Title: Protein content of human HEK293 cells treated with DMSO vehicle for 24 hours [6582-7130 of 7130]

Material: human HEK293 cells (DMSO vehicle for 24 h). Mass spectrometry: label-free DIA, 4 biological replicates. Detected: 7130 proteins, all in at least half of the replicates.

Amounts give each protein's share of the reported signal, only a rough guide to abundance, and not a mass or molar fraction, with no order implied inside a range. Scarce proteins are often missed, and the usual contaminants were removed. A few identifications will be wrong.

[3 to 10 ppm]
Symbol	Protein name
ABCA3	Phospholipid-transporting ATPase ABCA3
ABCD4	Lysosomal cobalamin transporter ABCD4
ACAD10	Acyl-CoA dehydrogenase family member 10
ACOX3	Peroxisomal acyl-coenzyme A oxidase 3
ADCK1	AarF domain-containing protein kinase 1
ADCY3	Adenylate cyclase type 3
ADCY9	Adenylate cyclase type 9
ADNP2	Activity-dependent neuroprotector homeobox protein 2
AEBP2	Zinc finger protein AEBP2
AFTPH	Aftiphilin
AGFG2	Arf-GAP domain and FG repeat-containing protein 2
AKTIP	AKT-interacting protein
ALG3	Dol-P-Man:Man(5)GlcNAc(2)-PP-Dol alpha-1,3-mannosyltransferase
ALMS1	Centrosome-associated protein ALMS1
ALX3/ALX4	Homeobox protein aristaless-like 3
ANKS6	Ankyrin repeat and SAM domain-containing protein 6
ANXA1	Annexin A1
AP5B1	AP-5 complex subunit beta-1
AP5M1	AP-5 complex subunit mu-1
AP5S1	AP-5 complex subunit sigma-1
AP5Z1	AP-5 complex subunit zeta-1
APBA2	Amyloid-beta A4 precursor protein-binding family A member 2
ARG1	Arginase-1
ARHGAP11A	Rho GTPase-activating protein 11A
ARHGEF16	Rho guanine nucleotide exchange factor 16
ARHGEF6	Rho guanine nucleotide exchange factor 6
ARSA	Arylsulfatase A
ARVCF	Splicing regulator ARVCF
ASPM	Abnormal spindle-like microcephaly-associated protein
ATF6B	Cyclic AMP-dependent transcription factor ATF-6 beta
ATG14	Beclin 1-associated autophagy-related key regulator
ATP13A2	Polyamine-transporting ATPase 13A2
ATP13A3	Polyamine-transporting ATPase 13A3
ATP9A	Probable phospholipid-transporting ATPase IIA
B3GNT2	N-acetyllactosaminide beta-1,3-N-acetylglucosaminyltransferase 2
BBS1	BBSome complex member BBS1
BCL2L1	Bcl-2-like protein 1
BIN3	Bridging integrator 3
BLTP3B	Bridge-like lipid transfer protein family member 3B
BRCA2	Breast cancer type 2 susceptibility protein
BRD7	Bromodomain-containing protein 7
BRD9	Bromodomain-containing protein 9
BRF2	Transcription factor IIIB 50 kDa subunit
BTD	Biotinidase
C15orf61	Uncharacterized protein C15orf61
C1orf43	Protein C1orf43
C6orf89	Bombesin receptor-activated protein C6orf89
C9orf72	Guanine nucleotide exchange factor C9orf72
CABLES1	CDK5 and ABL1 enzyme substrate 1
CACNA2D2	Voltage-dependent calcium channel subunit alpha-2/delta-2
CAMK1D	Calcium/calmodulin-dependent protein kinase type 1D
CAMKV	CaM kinase-like vesicle-associated protein
CAPG	Macrophage-capping protein
CAPN15	Calpain-15
CBLB	E3 ubiquitin-protein ligase CBL-B
CCDC106	Coiled-coil domain-containing protein 106
CCDC91	Coiled-coil domain-containing protein 91
CCNL2	Cyclin-L2
CCNQ	Cyclin-Q
CCNYL1	Cyclin-Y-like protein 1
CDR2L	Cerebellar degeneration-related protein 2-like
CDX2/CDX4/CDX1	Homeobox protein CDX-2
CECR2	Chromatin remodeling regulator CECR2
CEP20	Centrosomal protein 20
CERCAM	Inactive glycosyltransferase 25 family member 3
CFAP97	Cilia- and flagella-associated protein 97
CGN	Cingulin
CHMP4C	Charged multivesicular body protein 4c
CMC1	COX assembly mitochondrial protein homolog
CMTR2	Cap-specific mRNA (nucleoside-2'-O-)-methyltransferase 2
COA5	Cytochrome c oxidase assembly factor 5
COBLL1	Cordon-bleu protein-like 1
COLEC12	Collectin-12
COX10	Protoheme IX farnesyltransferase, mitochondrial
CRACR2A	EF-hand calcium-binding domain-containing protein 4B
CRY1	Cryptochrome-1
CSNK1G2	Casein kinase I isoform gamma-2
CTDSP1	Carboxy-terminal domain RNA polymerase II polypeptide A small phosphatase 1
CUEDC1	CUE domain-containing protein 1
CYLD	Ubiquitin carboxyl-terminal hydrolase CYLD
DAAM1	Disheveled-associated activator of morphogenesis 1
DCAF12	DDB1- and CUL4-associated factor 12
DCAF4L1/DCAF4	DDB1- and CUL4-associated factor 4-like protein 1
DENND5B	DENN domain-containing protein 5B
DEPDC1	DEP domain-containing protein 1A
DEPDC1B	DEP domain-containing protein 1B
DET1	DET1 homolog
DGKZ	Diacylglycerol kinase zeta
DHX32	Putative pre-mRNA-splicing factor ATP-dependent RNA helicase DHX32
DHX35	Probable ATP-dependent RNA helicase DHX35
DLX1	Homeobox protein DLX-1
DNAJC14	DnaJ homolog subfamily C member 14
DNAJC25	DnaJ homolog subfamily C member 25
DOCK4	Dedicator of cytokinesis protein 4
DOCK6	Dedicator of cytokinesis protein 6
DPP8	Dipeptidyl peptidase 8
DPY19L3	Protein C-mannosyl-transferase DPY19L3
DPYSL3	Dihydropyrimidinase-related protein 3
DZIP3	E3 ubiquitin-protein ligase DZIP3
E2F3/E2F2	Transcription factor E2F3
E2F5	Transcription factor E2F5
E4F1	Transcription factor E4F1
EEPD1	Endonuclease/exonuclease/phosphatase family domain-containing protein 1
EFNB3	Ephrin-B3
EIF4EBP2	Eukaryotic translation initiation factor 4E-binding protein 2
EN1/EN2	Homeobox protein engrailed-1
EOLA1/EOLA2	Protein EOLA1
EP400P1	Putative EP400-like protein
EPHB2	Ephrin type-B receptor 2
ERBB2	Receptor tyrosine-protein kinase erbB-2
ERCC8	DNA excision repair protein ERCC-8
ESCO2	N-acetyltransferase ESCO2
ESRRA	Steroid hormone receptor ERR1
EVL	Ena/VASP-like protein
FAM120C	Constitutive coactivator of PPAR-gamma-like protein 2
FAM89A	Protein FAM89A
FAR2	Fatty acyl-CoA reductase 2
FAS	Tumor necrosis factor receptor superfamily member 6
FBH1	F-box DNA helicase 1
FEM1A	Protein fem-1 homolog A
FGFR3	Fibroblast growth factor receptor 3
FHIP2B	FHF complex subunit HOOK-interacting protein 2B
FIG4	Polyphosphoinositide phosphatase
FLYWCH1	FLYWCH-type zinc finger-containing protein 1
FNDC3B	Fibronectin type III domain-containing protein 3B
FOXJ2	Forkhead box protein J2
FOXO1	Forkhead box protein O1
FOXP2	Forkhead box protein P2
FREM2	FRAS1-related extracellular matrix protein 2
GAP43	Neuromodulin
GARRE1	Granule associated Rac and RHOG effector protein 1
GATAD1	GATA zinc finger domain-containing protein 1
GGNBP2	Gametogenetin-binding protein 2
GIGYF1	GRB10-interacting GYF protein 1
GLCE	D-glucuronyl C5-epimerase
GLI3/GLIS1/GLIS3/…	Transcriptional activator GLI3
GLI4	Zinc finger protein GLI4
GPAM	Glycerol-3-phosphate acyltransferase 1, mitochondrial
GPC6	Glypican-6
GPN2	GPN-loop GTPase 2
GREB1L	GREB1-like protein
GSTM4	Glutathione S-transferase Mu 4
GTF3A	Transcription factor IIIA
GTF3C6	General transcription factor 3C polypeptide 6
GUCY1B1	Guanylate cyclase soluble subunit beta-1
GZF1	GDNF-inducible zinc finger protein 1
H6PD	GDH/6PGL endoplasmic bifunctional protein
HDAC7	Histone deacetylase 7
HECA	Headcase protein homolog
HECTD4	Probable E3 ubiquitin-protein ligase HECTD4
HMGCR	3-hydroxy-3-methylglutaryl-coenzyme A reductase
HOXB7	Homeobox protein Hox-B7
HPS4	BLOC-3 complex member HPS4
HROB	Homologous recombination OB-fold protein
HS6ST2	Heparan-sulfate 6-O-sulfotransferase 2
HYCC2	Hyccin 2
ICA1L/ICA1	Islet cell autoantigen 1-like protein
IFITM3/IFITM2/IFITM1	Interferon-induced transmembrane protein 3
IFNGR1	Interferon gamma receptor 1
IFT20	Intraflagellar transport protein 20 homolog
IFT43	Intraflagellar transport protein 43 homolog
IGFBP2	Insulin-like growth factor-binding protein 2
ING3	Inhibitor of growth protein 3
IREB2	Iron-responsive element-binding protein 2
IRS2	Insulin receptor substrate 2
ITPKC	Inositol-trisphosphate 3-kinase C
JMJD1C	Probable JmjC domain-containing histone demethylation protein 2C
KANK2	KN motif and ankyrin repeat domain-containing protein 2
KANSL2	KAT8 regulatory NSL complex subunit 2
KAZN	Kazrin
KBTBD4	Kelch repeat and BTB domain-containing protein 4
KCNAB2	Voltage-gated potassium channel subunit beta-2
KCTD18	BTB/POZ domain-containing protein KCTD18
KHNYN	Protein KHNYN
KIAA0586	Protein TALPID3
KIAA1549	UPF0606 protein KIAA1549
KIAA1586	E3 SUMO-protein ligase KIAA1586
KIF18A	Kinesin-like protein KIF18A
KLHL42	Kelch-like protein 42
KLHL7	Kelch-like protein 7
KMT2B	Histone-lysine N-methyltransferase 2B
KPTN	KICSTOR complex protein kaptin
KRIT1	Krev interaction trapped protein 1
LIMK2	LIM domain kinase 2
LIN37	Protein lin-37 homolog
LMOD1	Leiomodin-1
LPCAT4	Lysophospholipid acyltransferase LPCAT4
LRRC8E	Volume-regulated anion channel subunit LRRC8E
LYSMD2	LysM and putative peptidoglycan-binding domain-containing protein 2
LYSMD3	LysM and putative peptidoglycan-binding domain-containing protein 3
LZTS2	Leucine zipper putative tumor suppressor 2
MAGI1	Membrane-associated guanylate kinase, WW and PDZ domain-containing protein 1
MAP3K21	Mitogen-activated protein kinase kinase kinase 21
MBD4	Methyl-CpG-binding domain protein 4
MBTPS2	Membrane-bound transcription factor site-2 protease
MCM9	DNA helicase MCM9
MCRIP2	MAPK regulated corepressor interacting protein 2
MECOM	Histone-lysine N-methyltransferase MECOM
MED19	Mediator of RNA polymerase II transcription subunit 19
MERTK	Tyrosine-protein kinase Mer
METAP1D	Methionine aminopeptidase 1D, mitochondrial
MFSD9	Major facilitator superfamily domain-containing protein 9
MGARP	Protein MGARP
MGAT4B	Alpha-1,3-mannosyl-glycoprotein 4-beta-N-acetylglucosaminyltransferase B
MGAT5	Alpha-1,6-mannosylglycoprotein 6-beta-N-acetylglucosaminyltransferase A
MIEF2	Mitochondrial dynamics protein MID49
MLLT11	Protein AF1q
MMAA	Methylmalonic aciduria type A protein, mitochondrial
MNT	Max-binding protein MNT
MON1A	Vacuolar fusion protein MON1 homolog A
MRNIP	MRN complex-interacting protein
MSX2/MSX1	Homeobox protein MSX-2
MTERF1	Transcription termination factor 1, mitochondrial
MTRES1	Mitochondrial transcription rescue factor 1
MTRF1L	Peptide chain release factor 1-like, mitochondrial
MXD4	Max dimerization protein 4
NATD1	Protein NATD1
NCOA7	Nuclear receptor coactivator 7
NDFIP1	NEDD4 family-interacting protein 1
NDFIP2	NEDD4 family-interacting protein 2
NDUFAF6	NADH dehydrogenase (ubiquinone) complex I, assembly factor 6
NDUFB1	NADH dehydrogenase [ubiquinone] 1 beta subcomplex subunit 1
NEFL	Neurofilament light polypeptide
NEU3	Sialidase-3
NFAT5	Nuclear factor of activated T-cells 5
NFIX	Nuclear factor 1 X-type
NGEF	Ephexin-1
NLGN2/NLGN4X/NLGN1/…	Neuroligin-2
NPHP3	Nephrocystin-3
NRP1	Neuropilin-1
NSMAF	Protein FAN
NTAQ1	Protein N-terminal glutamine amidohydrolase
NUDT14	Uridine diphosphate glucose pyrophosphatase NUDT14
NUDT6	Nucleoside diphosphate-linked moiety X motif 6
NUDT8	Mitochondrial coenzyme A diphosphatase NUDT8
OGFRL1	Opioid growth factor receptor-like protein 1
ORMDL2	ORM1-like protein 2
OSCP1	Protein OSCP1
OTUB2	Ubiquitin thioesterase OTUB2
PAG1	Phosphoprotein associated with glycosphingolipid-enriched microdomains 1
PBX3	Pre-B-cell leukemia transcription factor 3
PCGF1	Polycomb group RING finger protein 1
PCGF5	Polycomb group RING finger protein 5
PDE5A	cGMP-specific 3',5'-cyclic phosphodiesterase
PGAP4	GPI-N-acetylgalactosamine transferase PGAP4
PHC3	Polyhomeotic-like protein 3
PIGH	Phosphatidylinositol N-acetylglucosaminyltransferase subunit H
PIGM	GPI alpha-1,4-mannosyltransferase I, catalytic subunit
PIGO	GPI ethanolamine phosphate transferase 3, catalytic subunit
PIK3C2B	Phosphatidylinositol 4-phosphate 3-kinase C2 domain-containing subunit beta
PLCB1	1-phosphatidylinositol 4,5-bisphosphate phosphodiesterase beta-1
PLCD3	1-phosphatidylinositol 4,5-bisphosphate phosphodiesterase delta-3
PLCL2	Inactive phospholipase C-like protein 2
PLD2	Phospholipase D2
PLEKHA7	Pleckstrin homology domain-containing family A member 7
PLEKHA8/PLEKHA8P1	Pleckstrin homology domain-containing family A member 8
PLK2	Serine/threonine-protein kinase PLK2
PMAIP1	Phorbol-12-myristate-13-acetate-induced protein 1
POC5	Centrosomal protein POC5
POMP	Proteasome maturation protein
PPM1D	Protein phosphatase 1D
PPP1R3D	Protein phosphatase 1 regulatory subunit 3D
PPP2R3C	Serine/threonine-protein phosphatase 2A regulatory subunit B'' subunit gamma
PPTC7	Protein phosphatase PTC7 homolog
PRKCB	Protein kinase C beta type
PRKCQ	Protein kinase C theta type
PRKD3	Serine/threonine-protein kinase D3
PRR3	Proline-rich protein 3
PRXL2C	Peroxiredoxin-like 2C
PSMG4	Proteasome assembly chaperone 4
PTPRG	Receptor-type tyrosine-protein phosphatase gamma
PTRH1	Peptidyl-tRNA hydrolase
R3HCC1	R3H and coiled-coil domain-containing protein 1
RAB40B/RAB40C	Ras-related protein Rab-40B
RAB43	Ras-related protein Rab-43
RAB9B	Ras-related protein Rab-9B
RAD51D	DNA repair protein RAD51 homolog 4
RADIL	Ras-associating and dilute domain-containing protein
RAP2A	Ras-related protein Rap-2a
RAPGEF2	Rap guanine nucleotide exchange factor 2
RASSF7	Ras association domain-containing protein 7
RASSF8	Ras association domain-containing protein 8
RBM18	Probable RNA-binding protein 18
RC3H2	Roquin-2
RHBDD1	Rhomboid-related protein 4
RITA1	RBPJ-interacting and tubulin-associated protein 1
RMI1	RecQ-mediated genome instability protein 1
RNASEL	2-5A-dependent ribonuclease
RNF139	E3 ubiquitin-protein ligase RNF139
RNF146	E3 ubiquitin-protein ligase RNF146
RNF149	E3 ubiquitin-protein ligase RNF149
RNF170	E3 ubiquitin-protein ligase RNF170
RNF31	E3 ubiquitin-protein ligase RNF31
RNF8	E3 ubiquitin-protein ligase RNF8
ROR1	Inactive tyrosine-protein kinase transmembrane receptor ROR1
RPGR	X-linked retinitis pigmentosa GTPase regulator
RPS6KA4	Ribosomal protein S6 kinase alpha-4
RTL8A	Retrotransposon Gag-like protein 8A
RTN2	Reticulon-2
RTTN	Rotatin
RWDD2B	RWD domain-containing protein 2B
RWDD3	RWD domain-containing protein 3
S100PBP	S100P-binding protein
SALL1	Sal-like protein 1
SCLT1	Sodium channel and clathrin linker 1
SCML1	Sex comb on midleg-like protein 1
SEMA4C	Semaphorin-4C
SEMA6A	Semaphorin-6A
SEPSECS	O-phosphoseryl-tRNA(Sec) selenium transferase
SERAC1	Protein SERAC1
SERGEF	Secretion-regulating guanine nucleotide exchange factor
SERPINE2	Glia-derived nexin
SERPINF1	Pigment epithelium-derived factor
SESN1	Sestrin-1
SEZ6L2	Seizure 6-like protein 2
SH3PXD2A	SH3 and PX domain-containing protein 2A
SIX4	Homeobox protein SIX4
SLC19A2	Thiamine transporter 1
SLC1A4	Neutral amino acid transporter A
SLC22A5	Organic cation/carnitine transporter 2
SLC25A44	Solute carrier family 25 member 44
SLC25A51	Mitochondrial nicotinamide adenine dinucleotide transporter SLC25A51
SLC35F2	Solute carrier family 35 member F2
SLC38A9	Neutral amino acid transporter 9
SLC43A1	Large neutral amino acids transporter small subunit 3
SLC6A9	Sodium- and chloride-dependent glycine transporter 1
SLC7A3	Cationic amino acid transporter 3
SLC9A1	Sodium/hydrogen exchanger 1
SMARCA2	SWI/SNF-related matrix-associated actin-dependent regulator of chromatin subfamily A member 2
SMARCD3	SWI/SNF-related matrix-associated actin-dependent regulator of chromatin subfamily D member 3
SMTN	Smoothelin
SNAPC3	snRNA-activating protein complex subunit 3
SNAPC4	snRNA-activating protein complex subunit 4
SNRNP48	U11/U12 small nuclear ribonucleoprotein 48 kDa protein
SNTB1	Beta-1-syntrophin
SNX33	Sorting nexin-33
SPAG1	Sperm-associated antigen 1
SREBF2	Sterol regulatory element-binding protein 2
SRRD	SRR1-like protein
SRSF8	Serine/arginine-rich splicing factor 8
SSX2IP	Afadin- and alpha-actinin-binding protein
ST7L/ST7	Suppressor of tumorigenicity 7 protein-like
STC2	Stanniocalcin-2
STK11	Serine/threonine-protein kinase STK11
STK33	Serine/threonine-protein kinase 33
STMN3	Stathmin-3
SULT6B1	Sulfotransferase 6B1
SVIP	Small VCP/p97-interacting protein
SYDE1	Rho GTPase-activating protein SYDE1
SYNJ2	Synaptojanin-2
TAB3	TGF-beta-activated kinase 1 and MAP3K7-binding protein 3
TACC2	Transforming acidic coiled-coil-containing protein 2
TAF1/TAF1L	Transcription initiation factor TFIID subunit 1
TAF11	Transcription initiation factor TFIID subunit 11
TAFAZZIN	Tafazzin
TAOK1	Serine/threonine-protein kinase TAO1
TAP1	Antigen peptide transporter 1
TAP2	Antigen peptide transporter 2
TBC1D20	TBC1 domain family member 20
TBC1D25	TBC1 domain family member 25
TBC1D5	TBC1 domain family member 5
TBCK	TBC domain-containing protein kinase-like protein
TBX1	T-box transcription factor TBX1
TBX3	T-box transcription factor TBX3
TCEA2	Transcription elongation factor A protein 2
TICRR	Treslin
TIGD2	Tigger transposable element-derived protein 2
TIMM17A	Mitochondrial import inner membrane translocase subunit Tim17-A
TIMM9	Mitochondrial import inner membrane translocase subunit Tim9
TLE5	TLE family member 5
TMEM102	Transmembrane protein 102
TMEM128	Transmembrane protein 128
TMEM131L	Transmembrane protein 131-like
TMEM18	Transmembrane protein 18
TMEM185B	Transmembrane protein 185B
TMEM222	Transmembrane protein 222
TMEM39B	Transmembrane protein 39B
TMPPE	Transmembrane protein with metallophosphoesterase domain
TPGS1	Tubulin polyglutamylase complex subunit 1
TRAF3	TNF receptor-associated factor 3
TRAPPC10	Trafficking protein particle complex subunit 10
TRAPPC2/TRAPPC2B	Trafficking protein particle complex subunit 2
TRIM13	E3 ubiquitin-protein ligase TRIM13
TRMT2B	tRNA (uracil-5-)-methyltransferase homolog B
TRMT44	Probable tRNA (uracil-O(2)-)-methyltransferase
TSTD2	Thiosulfate sulfurtransferase/rhodanese-like domain-containing protein 2
TTC17	Tetratricopeptide repeat protein 17
TUB	Tubby protein homolog
TUBD1	Tubulin delta chain
TUBGCP5	Gamma-tubulin complex component 5
TUFT1	Tuftelin
TUSC1	Tumor suppressor candidate gene 1 protein
TXNRD3	Thioredoxin reductase 3
UBA52	Ubiquitin-ribosomal protein eL40 fusion protein
UBE2E1	Ubiquitin-conjugating enzyme E2 E1
UBL3	Ubiquitin-like protein 3
UBR3	E3 ubiquitin-protein ligase UBR3
ULBP3	UL16-binding protein 3
UNC5C	Netrin receptor UNC5C
UNC93B1	Protein unc-93 homolog B1
USP42	Ubiquitin carboxyl-terminal hydrolase 42
USP46/USP12	Ubiquitin carboxyl-terminal hydrolase 46
VAMP4	Vesicle-associated membrane protein 4
VANGL2	Vang-like protein 2
VEZF1	Vascular endothelial zinc finger 1
VWA5B2	von Willebrand factor A domain-containing protein 5B2
WASF3	Actin-binding protein WASF3
WASHC2C	WASH complex subunit 2C
WDFY2	WD repeat and FYVE domain-containing protein 2
WDR19	WD repeat-containing protein 19
WDR20	WD repeat-containing protein 20
WDR46	WD repeat-containing protein 46
WDR53	WD repeat-containing protein 53
WDR83	WD repeat domain-containing protein 83
WHR1	Winged helix repair factor 1
XIRP1	Xin actin-binding repeat-containing protein 1
YDJC	Carbohydrate deacetylase
ZBTB24	Zinc finger and BTB domain-containing protein 24
ZBTB43	Zinc finger and BTB domain-containing protein 43
ZC3H3	Zinc finger CCCH domain-containing protein 3
ZC3H8	Zinc finger CCCH domain-containing protein 8
ZC4H2	Zinc finger C4H2 domain-containing protein
ZCCHC4	rRNA N(6)-adenosine-methyltransferase ZCCHC4
ZDHHC18/ZDHHC14	Palmitoyltransferase ZDHHC18
ZDHHC5	Palmitoyltransferase ZDHHC5
ZFP36L1	mRNA decay activator protein ZFP36L1
ZFP62	Zinc finger protein 62 homolog
ZFYVE27	Protrudin
ZFYVE9	Zinc finger FYVE domain-containing protein 9
ZNF106	Zinc finger protein 106
ZNF131	Zinc finger protein 131
ZNF182/ZNF397	Zinc finger protein 182
ZNF184	Zinc finger protein 184
ZNF286A/FOXO3B/ZNF286B	Zinc finger protein 286A
ZNF358	Zinc finger protein 358
ZNF460	Zinc finger protein 460
ZNF511	Zinc finger protein 511
ZNF516	Zinc finger protein 516
ZNF589/ZNF268/ZNF630/…	Zinc finger protein 589
ZNF655	Zinc finger protein 655
ZNF672	Zinc finger protein 672
ZNF724/ZNF273/ZNF708	Zinc finger protein 724
ZNF8	Zinc finger protein 8
ZRANB1	Ubiquitin thioesterase ZRANB1
ZUP1	Zinc finger-containing ubiquitin peptidase 1

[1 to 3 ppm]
Gene name	Description
AASDH	Beta-alanine-activating enzyme
ACVR2A	Activin receptor type-2A
ALG12	Dol-P-Man:Man(7)GlcNAc(2)-PP-Dol alpha-1,6-mannosyltransferase
AMER1	APC membrane recruitment protein 1
ARHGAP10	Rho GTPase-activating protein 10
ARHGAP26	Rho GTPase-activating protein 26
ARMC5	Armadillo repeat-containing protein 5
ATF6	Cyclic AMP-dependent transcription factor ATF-6 alpha
ATN1	Atrophin-1
BICC1	Protein bicaudal C homolog 1
BICRA	BRD4-interacting chromatin-remodeling complex-associated protein
C18orf32	UPF0729 protein C18orf32
C19orf44	Uncharacterized protein C19orf44
CARD19	Caspase recruitment domain-containing protein 19
CCDC14	Coiled-coil domain-containing protein 14
CLMN	Calmin
CLN3	Battenin
CNTN1	Contactin-1
COCH	Cochlin
COMMD6	COMM domain-containing protein 6
CPNE2	Copine-2
CRYBG3	Very large A-kinase anchor protein
CYP2S1	Cytochrome P450 2S1
DGAT1	Diacylglycerol O-acyltransferase 1
DUSP22	Dual specificity protein phosphatase 22
FAM117A	Protein FAM117A
FBLN1	Fibulin-1
GBA2	Non-lysosomal glucosylceramidase
GMIP	GEM-interacting protein
GYG2	Glycogenin-2
HACE1	E3 ubiquitin-protein ligase HACE1
HDAC4	Histone deacetylase 4
HES1	Transcription factor HES-1
HOXB13	Homeobox protein Hox-B13
ING2	Inhibitor of growth protein 2
INO80B	INO80 complex subunit B
ITFG1	T-cell immunomodulatory protein
ITGB1BP1	Integrin beta-1-binding protein 1
KCTD20	BTB/POZ domain-containing protein KCTD20
KIAA0513	Uncharacterized protein KIAA0513
KLHL18	Kelch-like protein 18
LMBRD1	Lysosomal cobalamin transport escort protein LMBD1
MAP3K1	Mitogen-activated protein kinase kinase kinase 1
MARCHF7	E3 ubiquitin-protein ligase MARCHF7
MEX3B	RNA-binding protein MEX3B
MRC2	C-type mannose receptor 2
MRM1	rRNA methyltransferase 1, mitochondrial
MYORG	Myogenesis-regulating glycosidase
N4BP2	NEDD4-binding protein 2
NDEL1	Nuclear distribution protein nudE-like 1
NOTCH1/NOTCH3	Neurogenic locus notch homolog protein 1
NOVA2	RNA-binding protein Nova-2
NSUN3	tRNA (cytosine(34)-C(5))-methyltransferase, mitochondrial
ODF2	Outer dense fiber protein 2
PER1	Period circadian protein homolog 1
PHF12	PHD finger protein 12
PIK3CB	Phosphatidylinositol 4,5-bisphosphate 3-kinase catalytic subunit beta isoform
PLEKHG4	Puratrophin-1
PLEKHO2	Pleckstrin homology domain-containing family O member 2
PLXDC2	Plexin domain-containing protein 2
PRKCZ	Protein kinase C zeta type
PTPN3	Tyrosine-protein phosphatase non-receptor type 3
RCOR2	REST corepressor 2
RFX7	DNA-binding protein RFX7
RHOF	Rho-related GTP-binding protein RhoF
SAMD11	Sterile alpha motif domain-containing protein 11
SGO2	Shugoshin 2
SIX2	Homeobox protein SIX2
SKI	Ski oncogene
SLC25A36	Solute carrier family 25 member 36
SMOC1	SPARC-related modular calcium-binding protein 1
SPHK2	Sphingosine kinase 2
SRSF12	Serine/arginine-rich splicing factor 12
STON1	Stonin-1
TAF3	Transcription initiation factor TFIID subunit 3
TLCD1	TLC domain-containing protein 1
TMEM175	Endosomal/lysosomal proton channel TMEM175
TMEM47	Transmembrane protein 47
TOR2A	Prosalusin
TSHZ3	Teashirt homolog 3
WDR17	WD repeat-containing protein 17
WEE1	Wee1-like protein kinase
WNT5B/WNT5A	Protein Wnt-5b
ZBED4	Zinc finger BED domain-containing protein 4
ZBTB14	Zinc finger and BTB domain-containing protein 14
ZBTB34	Zinc finger and BTB domain-containing protein 34
ZFYVE26	Zinc finger FYVE domain-containing protein 26
ZNF135/ZNF180	Zinc finger protein 135
ZNF557/ZNF329	Zinc finger protein 557
ZNF639	Zinc finger protein 639
ZNF652/ZBTB47	Zinc finger protein 652
ZSCAN21	Zinc finger and SCAN domain-containing protein 21

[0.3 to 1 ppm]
Gene	Protein name
BLOC1S6	Biogenesis of lysosome-related organelles complex 1 subunit 6
EFCAB7	EF-hand calcium-binding domain-containing protein 7
GALNT14/GALNT16	Polypeptide N-acetylgalactosaminyltransferase 14
ITGA1	Integrin alpha-1
KATNBL1	KATNB1-like protein 1
KIZ	Centrosomal protein kizuna
MTCL2	Microtubule cross-linking factor 2
NPAT	Protein NPAT
POMGNT1	Protein O-linked-mannose beta-1,2-N-acetylglucosaminyltransferase 1
SOX12	Transcription factor SOX-12
THEMIS2	Protein THEMIS2
ZNF217	Zinc finger protein 217